## Proteins in salivary exosomes from healthy human donors

Exosomes were isolated by ultracentrifugation from the saliva of healthy adults who served as controls in a study of esophageal squamous cell carcinoma. The vesicle proteins were digested with trypsin and measured by label-free LC-MS/MS with data-independent acquisition. Whole saliva mixes secretions from the salivary glands with shed oral epithelial cells, immune cells and plasma-derived proteins, and all of these can end up in vesicle preparations.

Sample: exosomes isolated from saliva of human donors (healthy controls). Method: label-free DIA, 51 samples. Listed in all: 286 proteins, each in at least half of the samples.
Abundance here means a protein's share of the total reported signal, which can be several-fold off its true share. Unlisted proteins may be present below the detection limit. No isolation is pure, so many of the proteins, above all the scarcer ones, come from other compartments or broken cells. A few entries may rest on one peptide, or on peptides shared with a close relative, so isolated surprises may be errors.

rank	gene	accession	protein_name	abundance (%)	seen_in	annotated_in
1	AMY1B/AMY1C/AMY1A	P0DTE7	Alpha-amylase 1B	6.3	51/51	secreted
2	IGHA1	P01876	Immunoglobulin heavy constant alpha 1	5.4	51/51	secreted and cell membrane
3	ACTB/ACTG1	P60709	Actin, cytoplasmic 1	3.1	51/51	cytoplasm and cytoskeleton
4	ALB	P02768	Albumin	1.8	51/51	secreted
5	JCHAIN	P01591	Immunoglobulin J chain	1.7	51/51	secreted
6	KRT1	P04264	Keratin, type II cytoskeletal 1	1.7	51/51	cell membrane and cytoplasm
7	PIGR	P01833	Polymeric immunoglobulin receptor	1.2	51/51	cell membrane and secreted
8	IGKC	P01834	Immunoglobulin kappa constant	1.1	51/51	secreted and cell membrane
9	ENO1	P06733	Alpha-enolase	0.99	51/51	cytoplasm and cell membrane
10	KRT10	P13645	Keratin, type I cytoskeletal 10	0.97	51/51	secreted and extracellular space
11	PIP	P12273	Prolactin-inducible protein	0.94	51/51	secreted
12	IGKV3-15	P01624	Immunoglobulin kappa variable 3-15	0.83	51/51	secreted and cell membrane
13	DSG3	P32926	Desmoglein-3	0.78	51/51	cell membrane and cell junction
14	IGKV3-20	P01619	Immunoglobulin kappa variable 3-20	0.76	50/51	secreted and cell membrane
15	IGLL5	B9A064	Immunoglobulin lambda-like polypeptide 5	0.74	51/51	secreted
16	SFN	P31947	14-3-3 protein sigma	0.67	49/51	cytoplasm and nucleus
17	IGLC3	P0DOY3	Immunoglobulin lambda constant 3	0.61	51/51	secreted and cell membrane
18	KRT9	P35527	Keratin, type I cytoskeletal 9	0.58	51/51	
19	GSTP1	P09211	Glutathione S-transferase P	0.53	51/51	cytoplasm and mitochondrion
20	S100A9	P06702	Protein S100-A9	0.48	51/51	secreted and cytoplasm
21	IGHG1	P01857	Immunoglobulin heavy constant gamma 1	0.47	51/51	secreted and cell membrane
22	IGKV2-28/IGKV2-40/IGKV2D-40/…	A0A075B6P5	Immunoglobulin kappa variable 2-28	0.46	49/51	secreted and cell membrane
23	KRT19	P08727	Keratin, type I cytoskeletal 19	0.45	51/51	
24	CSTB	P04080	Cystatin-B	0.43	51/51	cytoplasm and nucleus
25	AZGP1	P25311	Zinc-alpha-2-glycoprotein	0.41	51/51	secreted
26	KRT2	P35908	Keratin, type II cytoskeletal 2 epidermal	0.41	51/51	cytoplasm
27	IGKV3D-11/IGKV3-11	A0A0A0MRZ8	Immunoglobulin kappa variable 3D-11	0.39	51/51	secreted and cell membrane
28	HBB	P68871	Hemoglobin subunit beta	0.37	49/51	
29	CST1	P01037	Cystatin-SN	0.37	50/51	secreted
30	GSN	P06396	Gelsolin	0.34	51/51	cytoplasm and cytoskeleton
31	H2AC20	Q16777	Histone H2A type 2-C	0.33	49/51	nucleus and chromosome
32	H3C1/H3-3A/H3C15	P68431	Histone H3.1	0.32	48/51	nucleus and chromosome
33	KRT6A	P02538	Keratin, type II cytoskeletal 6A	0.31	51/51	
34	DSC2	Q02487	Desmocollin-2	0.31	51/51	cell membrane and cell junction
35	CA6	P23280	Carbonic anhydrase 6	0.31	51/51	secreted
36	P4HB	P07237	Protein disulfide-isomerase	0.29	50/51	endoplasmic reticulum and melanosome
37	MPO	P05164	Myeloperoxidase	0.29	48/51	lysosome
38	TKT	P29401	Transketolase	0.29	49/51	
39	IGHA2	P01877	Immunoglobulin heavy constant alpha 2	0.28	51/51	secreted and cell membrane
40	TPI1	P60174	Triosephosphate isomerase	0.27	51/51	cytoplasm
41	RACK1	P63244	Small ribosomal subunit protein RACK1	0.27	34/51	cell membrane and cytoplasm
42	NCKAP1	Q9Y2A7	Nck-associated protein 1	0.27	42/51	cell membrane and cell projection
43	IGLV7-46	A0A075B6I9	Immunoglobulin lambda variable 7-46	0.27	46/51	secreted and cell membrane
44	YWHAZ	P63104	14-3-3 protein zeta/delta	0.26	48/51	cytoplasm and melanosome
45	PPIA	P62937	Peptidyl-prolyl cis-trans isomerase A	0.25	49/51	cytoplasm and secreted
46	LPO	P22079	Lactoperoxidase	0.25	51/51	secreted and cytoplasm
47	HP	P00738	Haptoglobin	0.25	49/51	secreted
48	HSPA1A	P0DMV8	Heat shock 70 kDa protein 1A	0.24	50/51	cytoplasm and nucleus
49	GAPDH	P04406	Glyceraldehyde-3-phosphate dehydrogenase	0.24	51/51	cytoplasm and cytosol
50	CALU	O43852	Calumenin	0.24	49/51	endoplasmic reticulum and Golgi
51	H4C1	P62805	Histone H4	0.19	47/51	nucleus and chromosome
52	TPM3	P06753	Tropomyosin alpha-3 chain	0.19	48/51	cytoplasm and cytoskeleton
53	MUC5B	Q9HC84	Mucin-5B	0.19	51/51	secreted
54	IGKV3D-20	A0A0C4DH25	Immunoglobulin kappa variable 3D-20	0.19	48/51	secreted and cell membrane
55	HBA1	P69905	Hemoglobin subunit alpha	0.19	42/51	
56	IL1RN	P18510	Interleukin-1 receptor antagonist protein	0.19	51/51	secreted and cytoplasm
57	S100A8	P05109	Protein S100-A8	0.18	50/51	secreted and cytoplasm
58	SERPINB1	P30740	Leukocyte elastase inhibitor	0.17	49/51	secreted and cytoplasm
59	C3	P01024	Complement C3	0.17	50/51	secreted and cell surface
60	LGALS3BP	Q08380	Galectin-3-binding protein	0.17	51/51	secreted and extracellular space
61	KRT5	P13647	Keratin, type II cytoskeletal 5	0.17	51/51	cytoplasm
62	KRT13	P13646	Keratin, type I cytoskeletal 13	0.16	45/51	
63	BRF1	Q92994	Transcription factor IIIB 90 kDa subunit	0.16	36/51	nucleus
64	PGAM1	P18669	Phosphoglycerate mutase 1	0.16	47/51	
65	ALDOA	P04075	Fructose-bisphosphate aldolase A	0.15	49/51	cytoplasm and myofibril
66	CDC5L	Q99459	Cell division cycle 5-like protein	0.15	42/51	nucleus and cytoplasm
67	MMP9	P14780	Matrix metalloproteinase-9	0.15	50/51	secreted and extracellular space
68	SEMA3F	Q13275	Semaphorin-3F	0.15	37/51	secreted
69	ACTN4	O43707	Alpha-actinin-4	0.14	47/51	nucleus and cytoplasm
70	GPAA1	O43292	GPI-anchor transamidase component GPAA1	0.13	26/51	endoplasmic reticulum
71	IGHG2	P01859	Immunoglobulin heavy constant gamma 2	0.13	43/51	secreted and cell membrane
72	DSG1	Q02413	Desmoglein-1	0.13	51/51	cell membrane and cell junction
73	A2M	P01023	Alpha-2-macroglobulin	0.13	49/51	secreted
74	HSPA8	P11142	Heat shock cognate 71 kDa protein	0.13	50/51	cytoplasm and melanosome
75	LCP1	P13796	Plastin-2	0.13	48/51	cytoplasm and cytoskeleton
76	RETN	Q9HD89	Resistin	0.12	41/51	secreted
77	MYORG	Q6NSJ0	Myogenesis-regulating glycosidase	0.12	31/51	nucleus and endoplasmic reticulum
78	IGHM	P01871	Immunoglobulin heavy constant mu	0.12	50/51	secreted and cell membrane
79	GPI	P06744	Glucose-6-phosphate isomerase	0.12	50/51	cytoplasm and secreted
80	NPHP3	Q7Z494	Nephrocystin-3	0.11	28/51	cell projection and cilium
81	TTR	P02766	Transthyretin	0.11	47/51	secreted and cytoplasm
82	A2ML1	A8K2U0	Alpha-2-macroglobulin-like protein 1	0.11	51/51	secreted
83	TALDO1	P37837	Transaldolase	0.11	50/51	nucleus and cytoplasm
84	IGKV2-30	P06310	Immunoglobulin kappa variable 2-30	0.11	49/51	secreted and cell membrane
85	CST2	P09228	Cystatin-SA	0.11	45/51	secreted
86	LDHA	P00338	L-lactate dehydrogenase A chain	0.1	44/51	cytoplasm
87	LGALS3	P17931	Galectin-3	0.1	47/51	cytoplasm and nucleus
88	H2BC14	Q99879	Histone H2B type 1-M	0.1	41/51	nucleus and chromosome
89	YWHAB	P31946	14-3-3 protein beta/alpha	0.098	40/51	cytoplasm and melanosome
90	KRT14	P02533	Keratin, type I cytoskeletal 14	0.098	51/51	cytoplasm and nucleus
91	PRDX1	Q06830	Peroxiredoxin-1	0.096	48/51	cytoplasm and melanosome
92	NME2	P22392	Nucleoside diphosphate kinase B	0.093	39/51	cytoplasm and cell projection
93	MYH9	P35579	Myosin-9	0.092	42/51	cytoplasm and cytoskeleton
94	IGHV3-15	A0A0B4J1V0	Immunoglobulin heavy variable 3-15	0.09	47/51	secreted and cell membrane
95	CRNN	Q9UBG3	Cornulin	0.09	42/51	cytoplasm
96	CES2	O00748	Cocaine esterase	0.089	47/51	endoplasmic reticulum
97	IGHV3-74	A0A0B4J1X5	Immunoglobulin heavy variable 3-74	0.088	44/51	secreted and cell membrane
98	CTSZ	Q9UBR2	Cathepsin Z	0.088	51/51	lysosome
99	IGLV1-47	P01700	Immunoglobulin lambda variable 1-47	0.087	46/51	secreted and cell membrane
100	PGD	P52209	6-phosphogluconate dehydrogenase, decarboxylating	0.087	41/51	cytoplasm
101	MUC7	Q8TAX7	Mucin-7	0.086	44/51	secreted
102	HEBP2	Q9Y5Z4	Heme-binding protein 2	0.085	42/51	cytoplasm and mitochondrion
103	HSPA5	P11021	Endoplasmic reticulum chaperone BiP	0.085	48/51	endoplasmic reticulum and melanosome
104	IGKV4-1	P06312	Immunoglobulin kappa variable 4-1	0.081	46/51	secreted and cell membrane
105	VIM	P08670	Vimentin	0.08	42/51	cytoplasm and cytoskeleton
106	MSN	P26038	Moesin	0.08	44/51	cell membrane and cytoplasm
107	GSS	P48637	Glutathione synthetase	0.079	48/51	
108	CTSG	P08311	Cathepsin G	0.077	37/51	cell membrane and cytoplasmic granule
109	CAT	P04040	Catalase	0.077	51/51	peroxisome
110	SERPINB3	P29508	Serpin B3	0.077	50/51	cytoplasm
111	ALDH3A1	P30838	Aldehyde dehydrogenase, dimeric NADP-preferring	0.076	44/51	cytoplasm
112	ABCB4	P21439	Phosphatidylcholine translocator ABCB4	0.075	49/51	cell membrane and apical cell membrane
113	MDH1	P40925	Malate dehydrogenase, cytoplasmic	0.075	38/51	cytoplasm and cytosol
114	KLK1	P06870	Kallikrein-1	0.073	46/51	
115	ZG16B	Q96DA0	Pancreatic adenocarcinoma up-regulated factor	0.072	41/51	secreted and cytoplasm
116	CAPG	P40121	Macrophage-capping protein	0.071	43/51	nucleus and cytoplasm
117	KRT8	P05787	Keratin, type II cytoskeletal 8	0.07	26/51	cytoplasm and nucleus
118	KRT16	P08779	Keratin, type I cytoskeletal 16	0.07	51/51	
119	IGHV6-1	A0A0B4J1U7	Immunoglobulin heavy variable 6-1	0.067	47/51	secreted and cell membrane
120	HSPB1	P04792	Heat shock protein beta-1	0.066	42/51	cytoplasm and nucleus
121	IGLV8-61	A0A075B6I0	Immunoglobulin lambda variable 8-61	0.066	45/51	secreted and cell membrane
122	CORO1A	P31146	Coronin-1A	0.066	38/51	cytoplasm and cytoskeleton
123	SERPINB5	P36952	Serpin B5	0.065	39/51	secreted and extracellular space
124	KRT76	Q01546	Keratin, type II cytoskeletal 2 oral	0.064	31/51	
125	A1BG	P04217	Alpha-1B-glycoprotein	0.064	35/51	secreted
126	PGK1	P00558	Phosphoglycerate kinase 1	0.062	42/51	cytoplasm and cytosol
127	LIN52	Q52LA3	Protein lin-52 homolog	0.062	35/51	
128	ACTA1	P68133	Actin, alpha skeletal muscle	0.061	29/51	cytoplasm and cytoskeleton
129	SH3BGRL3	Q9H299	SH3 domain-binding glutamic acid-rich-like protein 3	0.06	47/51	cytoplasm and cytosol
130	PEBP1	P30086	Phosphatidylethanolamine-binding protein 1	0.06	47/51	cytoplasm
131	BPGM	P07738	Bisphosphoglycerate mutase	0.06	34/51	
132	KRT6B	P04259	Keratin, type II cytoskeletal 6B	0.059	50/51	
133	FGB	P02675	Fibrinogen beta chain	0.058	41/51	secreted
134	NPEPPS	P55786	Puromycin-sensitive aminopeptidase	0.058	36/51	cytoplasm and cytosol
135	CAPN1	P07384	Calpain-1 catalytic subunit	0.058	43/51	cytoplasm and cell membrane
136	ACTN1	P12814	Alpha-actinin-1	0.057	42/51	cytoplasm and cytoskeleton
137	TGM3	Q08188	Protein-glutamine gamma-glutamyltransferase E	0.056	43/51	cytoplasm
138	MIF	P14174	Macrophage migration inhibitory factor	0.056	41/51	secreted and cytoplasm
139	TXN	P10599	Thioredoxin	0.055	41/51	nucleus and cytoplasm
140	NUTF2	P61970	Nuclear transport factor 2	0.053	44/51	cytoplasm and cytosol
141	CST4	P01036	Cystatin-S	0.053	41/51	secreted
142	SERPINA1	P01009	Alpha-1-antitrypsin	0.051	38/51	secreted and endoplasmic reticulum
143	KRT4	P19013	Keratin, type II cytoskeletal 4	0.05	37/51	
144	PKM	P14618	Pyruvate kinase PKM	0.05	40/51	cytoplasm and nucleus
145	ERO1A	Q96HE7	ERO1-like protein alpha	0.05	40/51	endoplasmic reticulum and Golgi
146	TF	P02787	Serotransferrin	0.049	38/51	secreted
147	C4A	P0C0L4	Complement C4-A	0.049	42/51	secreted and synapse
148	CAPZA1	P52907	F-actin-capping protein subunit alpha-1	0.049	43/51	cytoplasm and cytoskeleton
149	CP	P00450	Ceruloplasmin	0.049	48/51	secreted
150	GLUL	P15104	Glutamine synthetase	0.048	37/51	cytoplasm and cytosol
151	PRDX6	P30041	Peroxiredoxin-6	0.048	36/51	cytoplasm and lysosome
152	CALML3	P27482	Calmodulin-like protein 3	0.048	40/51	
153	LTF	P02788	Lactotransferrin	0.047	46/51	secreted and cytoplasmic granule
154	APEH	P13798	Acylamino-acid-releasing enzyme	0.047	42/51	cytoplasm
155	IL18	Q14116	Interleukin-18	0.047	41/51	cytoplasm and cytosol
156	EZR	P15311	Ezrin	0.047	39/51	apical cell membrane and cell projection
157	LTA4H	P09960	Leukotriene A-4 hydrolase	0.046	45/51	cytoplasm
158	ARG1	P05089	Arginase-1	0.046	40/51	cytoplasm and cytoplasmic granule
159	KRT17	Q04695	Keratin, type I cytoskeletal 17	0.046	50/51	cytoplasm
160	IGKV3D-15	A0A087WSY6	Immunoglobulin kappa variable 3D-15	0.046	40/51	secreted and cell membrane
161	ACTBL2	Q562R1	Beta-actin-like protein 2	0.046	39/51	cytoplasm and cytoskeleton
162	NCCRP1	Q6ZVX7	F-box only protein 50	0.046	39/51	cytoplasm
163	ADSS2	P30520	Adenylosuccinate synthetase isozyme 2	0.045	33/51	cytoplasm and mitochondrion
164	FGA	P02671	Fibrinogen alpha chain	0.045	31/51	secreted
165	IGHG4	P01861	Immunoglobulin heavy constant gamma 4	0.044	39/51	secreted and cell membrane
166	DCD	P81605	Dermcidin	0.043	50/51	secreted and membrane
167	PSMA1	P25786	Proteasome subunit alpha type-1	0.043	40/51	cytoplasm and nucleus
168	PFN1	P07737	Profilin-1	0.042	41/51	cytoplasm and cytoskeleton
169	NAPRT	Q6XQN6	Nicotinate phosphoribosyltransferase	0.04	45/51	cytoplasm and cytosol
170	GOT1	P17174	Aspartate aminotransferase, cytoplasmic	0.04	43/51	cytoplasm
171	CAP1	Q01518	Adenylyl cyclase-associated protein 1	0.037	43/51	cell membrane
172	RAN	P62826	GTP-binding nuclear protein Ran	0.036	34/51	nucleus and cytoplasm
173	AHCY	P23526	Adenosylhomocysteinase	0.036	37/51	cytoplasm and melanosome
174	TXNDC17	Q9BRA2	Thioredoxin domain-containing protein 17	0.036	45/51	cytoplasm
175	P0DOX2	P0DOX2	Immunoglobulin alpha-2 heavy chain	0.035	42/51	secreted and cell membrane
176	PSMA2	P25787	Proteasome subunit alpha type-2	0.034	36/51	cytoplasm and nucleus
177	PCBD1	P61457	Pterin-4-alpha-carbinolamine dehydratase	0.034	36/51	cytoplasm and nucleus
178	YWHAE	P62258	14-3-3 protein epsilon	0.033	38/51	nucleus and cytoplasm
179	DDT	P30046	D-dopachrome decarboxylase	0.033	38/51	cytoplasm
180	LMNA	P02545	Prelamin-A/C	0.032	35/51	nucleus and nucleoplasm
181	DSC3	Q14574	Desmocollin-3	0.032	39/51	cell membrane and cell junction
182	PRKCSH	P14314	Glucosidase 2 subunit beta	0.032	38/51	endoplasmic reticulum
183	ARHGDIB	P52566	Rho GDP-dissociation inhibitor 2	0.032	39/51	cytoplasm and cytosol
184	EEF1G	P26641	Elongation factor 1-gamma	0.031	35/51	
185	VCP	P55072	Transitional endoplasmic reticulum ATPase	0.031	31/51	cytoplasm and cytosol
186	RALB	P11234	Ras-related protein Ral-B	0.031	36/51	cell membrane and midbody
187	IQGAP1	P46940	Ras GTPase-activating-like protein IQGAP1	0.031	34/51	cell membrane and nucleus
188	RCN1	Q15293	Reticulocalbin-1	0.03	30/51	endoplasmic reticulum
189	MYL6	P60660	Myosin light polypeptide 6	0.03	40/51	
190	PSMC4	P43686	26S proteasome regulatory subunit 6B	0.03	33/51	cytoplasm and nucleus
191	SIRT4	Q9Y6E7	NAD-dependent protein lipoamidase sirtuin-4, mitochondrial	0.03	31/51	mitochondrion
192	PDIA3	P30101	Protein disulfide-isomerase A3	0.029	41/51	endoplasmic reticulum and melanosome
193	TYMP	P19971	Thymidine phosphorylase	0.029	38/51	
194	APCS	P02743	Serum amyloid P-component	0.028	39/51	secreted
195	GANAB	Q14697	Neutral alpha-glucosidase AB	0.028	39/51	endoplasmic reticulum and Golgi
196	PLS3	P13797	Plastin-3	0.028	33/51	cytoplasm
197	XPNPEP3	Q9NQH7	Xaa-Pro aminopeptidase 3	0.028	38/51	mitochondrion and cytoplasm
198	CAPZB	P47756	F-actin-capping protein subunit beta	0.027	35/51	cytoplasm and cytoskeleton
199	CLU	P10909	Clusterin	0.027	36/51	secreted and cytoplasm
200	NAT8B	Q9UHF3	N-acetyltransferase 8B	0.027	28/51	endoplasmic reticulum
201	UBA1	P22314	Ubiquitin-like modifier-activating enzyme 1	0.026	36/51	cytoplasm and mitochondrion
202	PGLS	O95336	6-phosphogluconolactonase	0.026	38/51	cytoplasm
203	RAB7A	P51149	Ras-related protein Rab-7a	0.026	39/51	cytoplasmic vesicle and phagosome membrane
204	IGKV2-24	A0A0C4DH68	Immunoglobulin kappa variable 2-24	0.026	40/51	secreted and cell membrane
205	PSMA6	P60900	Proteasome subunit alpha type-6	0.026	35/51	cytoplasm and nucleus
206	FLNA	P21333	Filamin-A	0.024	37/51	cytoplasm and cell cortex
207	VCL	P18206	Vinculin	0.024	33/51	cell membrane and cell junction
208	ALDH9A1	P49189	4-trimethylaminobutyraldehyde dehydrogenase	0.024	35/51	cytoplasm and cytosol
209	BPIFB2	Q8N4F0	BPI fold-containing family B member 2	0.023	35/51	secreted
210	PRDX2	P32119	Peroxiredoxin-2	0.023	34/51	cytoplasm
211	EEF2	P13639	Elongation factor 2	0.022	28/51	cytoplasm and nucleus
212	VAMP7	P51809	Vesicle-associated membrane protein 7	0.021	31/51	cytoplasmic vesicle and secretory vesicle membrane
213	RAB11B	Q15907	Ras-related protein Rab-11B	0.021	33/51	recycling endosome membrane and cytoplasmic vesicle
214	TPM4	P67936	Tropomyosin alpha-4 chain	0.02	32/51	cytoplasm and cytoskeleton
215	IDH1	O75874	Isocitrate dehydrogenase [NADP] cytoplasmic	0.02	29/51	cytoplasm and cytosol
216	SYNE2	Q8WXH0	Nesprin-2	0.02	31/51	nucleus and sarcoplasmic reticulum membrane
217	IGHV3-7	P01780	Immunoglobulin heavy variable 3-7	0.02	36/51	secreted and cell membrane
218	PAM	P19021	Peptidyl-glycine alpha-amidating monooxygenase	0.02	33/51	cytoplasmic vesicle and secretory vesicle membrane
219	CTSC	P53634	Dipeptidyl peptidase 1	0.019	32/51	lysosome
220	DMBT1	Q9UGM3	Scavenger receptor cysteine-rich domain-containing protein DMBT1	0.019	33/51	secreted
221	GRIN2D	O15399	Glutamate receptor ionotropic, NMDA 2D	0.019	30/51	cell membrane and postsynaptic cell membrane
222	LSM3	P62310	U6 snRNA-associated Sm-like protein LSm3	0.019	33/51	nucleus
223	ATP5F1B	P06576	ATP synthase F(1) complex subunit beta, mitochondrial	0.019	32/51	mitochondrion
224	DSP	P15924	Desmoplakin	0.018	36/51	cell junction and desmosome
225	ALDH1A1	P00352	Aldehyde dehydrogenase 1A1	0.018	29/51	cytoplasm and cytosol
226	PNP	P00491	Purine nucleoside phosphorylase	0.018	32/51	cytoplasm
227	SPTAN1	Q13813	Spectrin alpha chain, non-erythrocytic 1	0.018	30/51	cytoplasm and cytoskeleton
228	IGKV2D-29/IGKV2D-26/IGKV2-29	A0A075B6S2	Immunoglobulin kappa variable 2D-29	0.018	26/51	secreted and cell membrane
229	PSMA4	P25789	Proteasome subunit alpha type-4	0.017	29/51	cytoplasm and nucleus
230	VAT1	Q99536	Synaptic vesicle membrane protein VAT-1 homolog	0.017	29/51	cytoplasm and mitochondrion
231	ENDOD1	O94919	Endonuclease domain-containing 1 protein	0.017	34/51	secreted
232	FABP5	Q01469	Fatty acid-binding protein 5	0.017	36/51	cytoplasm and nucleus
233	CFB	P00751	Complement factor B	0.017	35/51	secreted and cell surface
234	HSP90AB1	P08238	Heat shock protein HSP 90-beta	0.016	27/51	cytoplasm and melanosome
235	PARK7	Q99497	Parkinson disease protein 7	0.016	35/51	cell membrane and cytoplasm
236	PRTN3	P24158	Myeloblastin	0.016	33/51	cytoplasmic granule and secreted
237	ERP29	P30040	Endoplasmic reticulum resident protein 29	0.015	33/51	endoplasmic reticulum and melanosome
238	SERPINB13	Q9UIV8	Serpin B13	0.015	32/51	cytoplasm
239	AKR1B10	O60218	Aldo-keto reductase family 1 member B10	0.015	31/51	lysosome and secreted
240	WDR1	O75083	WD repeat-containing protein 1	0.015	35/51	cytoplasm and cytoskeleton
241	CALM1/CALM2/CALM3	P0DP23	Calmodulin-1	0.015	29/51	cytoplasm and cytoskeleton
242	MYDGF	Q969H8	Myeloid-derived growth factor	0.015	35/51	secreted and endoplasmic reticulum
243	PSMA5	P28066	Proteasome subunit alpha type-5	0.015	31/51	cytoplasm and nucleus
244	FKBP1A	P62942	Peptidyl-prolyl cis-trans isomerase FKBP1A	0.014	38/51	cytoplasm and cytosol
245	PSMB6	P28072	Proteasome subunit beta type-6	0.014	33/51	cytoplasm and nucleus
246	NUCB2	P80303	Nucleobindin-2	0.014	26/51	Golgi and membrane
247	PGM2	Q96G03	Phosphopentomutase	0.013	31/51	cytoplasm and cytosol
248	GLO1	Q04760	Lactoylglutathione lyase	0.013	28/51	
249	GC	P02774	Vitamin D-binding protein	0.013	26/51	secreted
250	CST3	P01034	Cystatin-C	0.013	33/51	secreted
251	AMY2A	P04746	Pancreatic alpha-amylase	0.013	29/51	secreted and extracellular space
252	RPS27A	P62979	Ubiquitin-ribosomal protein eS31 fusion protein	0.013	33/51	cytoplasm and nucleus
253	TAGLN2	P37802	Transgelin-2	0.013	26/51	
254	VTN	P04004	Vitronectin	0.012	29/51	secreted and extracellular space
255	TTN	Q8WZ42	Titin	0.012	28/51	cytoplasm and nucleus
256	ME1	P48163	NADP-dependent malic enzyme	0.012	31/51	cytoplasm
257	AKR1A1	P14550	Aldo-keto reductase family 1 member A1	0.012	29/51	cytoplasm and cytosol
258	IGLV3-9/IGLV3-21	A0A075B6K5	Immunoglobulin lambda variable 3-9	0.012	34/51	secreted and cell membrane
259	GFUS	Q13630	GDP-L-fucose synthase	0.012	26/51	
260	ITIH2	P19823	Inter-alpha-trypsin inhibitor heavy chain H2	0.012	27/51	secreted
261	GSTO1	P78417	Glutathione S-transferase omega-1	0.011	28/51	cytoplasm and cytosol
262	MDH2	P40926	Malate dehydrogenase, mitochondrial	0.011	30/51	mitochondrion
263	CFL1	P23528	Cofilin-1	0.011	30/51	nucleus and cytoplasm
264	CPE	P16870	Carboxypeptidase E	0.011	28/51	cytoplasmic vesicle and secretory vesicle
265	CLC	Q05315	Galectin-10	0.011	27/51	cytoplasm and cytosol
266	PYGL	P06737	Glycogen phosphorylase, liver form	0.011	26/51	cytoplasm and cytosol
267	PTGR1	Q14914	Prostaglandin reductase 1	0.011	28/51	cytoplasm
268	LDHB	P07195	L-lactate dehydrogenase B chain	0.01	29/51	cytoplasm and mitochondrion
269	CTTN	Q14247	Src substrate cortactin	0.01	28/51	cytoplasm and cytoskeleton
270	NUDT5	Q9UKK9	ADP-sugar pyrophosphatase	0.01	30/51	nucleus
271	CALR	P27797	Calreticulin	0.0095	31/51	endoplasmic reticulum and cytoplasm
272	IGKV1-27	A0A075B6S5	Immunoglobulin kappa variable 1-27	0.0091	26/51	secreted and cell membrane
273	SERPINB4	P48594	Serpin B4	0.0089	30/51	cytoplasm
274	ARPC5	O15511	Actin-related protein 2/3 complex subunit 5	0.0088	28/51	cytoplasm and cytoskeleton
275	ALDOC	P09972	Fructose-bisphosphate aldolase C	0.0088	26/51	
276	HPX	P02790	Hemopexin	0.0088	27/51	secreted
277	CRABP2	P29373	Cellular retinoic acid-binding protein 2	0.0087	26/51	cytoplasm and endoplasmic reticulum
278	JUP	P14923	Junction plakoglobin	0.0079	26/51	cell junction and adherens junction
279	IMPA1	P29218	Inositol monophosphatase 1	0.0078	27/51	cytoplasm
280	CSTA	P01040	Cystatin-A	0.007	30/51	cytoplasm
281	IGKV1-5	P01602	Immunoglobulin kappa variable 1-5	0.007	26/51	secreted and cell membrane
282	LYZ	P61626	Lysozyme C	0.0065	26/51	secreted
283	IGLV2-18	A0A075B6J9	Immunoglobulin lambda variable 2-18	0.0064	30/51	secreted and cell membrane
284	DPP3	Q9NY33	Dipeptidyl peptidase 3	0.0061	26/51	cytoplasm and cytosol
285	MAN2B1	O00754	Lysosomal alpha-mannosidase	0.0061	27/51	lysosome
286	PSMB2	P49721	Proteasome subunit beta type-2	0.0057	28/51	cytoplasm and nucleus

The list is dominated by classic salivary secretions: amylase, secretory IgA (IGHA1 with the J chain and the polymeric immunoglobulin receptor), prolactin-inducible protein, carbonic anhydrase 6, cystatin-SN and lactoperoxidase. Squamous epithelial keratins (KRT6A, KRT16, KRT19) and desmosomal proteins (DSG3, DSC2) point to shed oral mucosal cells, while albumin, hemoglobin, myeloperoxidase and S100-A9 reflect plasma and neutrophils. Ultracentrifuged pellets co-isolate abundant soluble proteins, and epidermal keratins such as KRT1, KRT10 and KRT9 may partly come from skin during handling.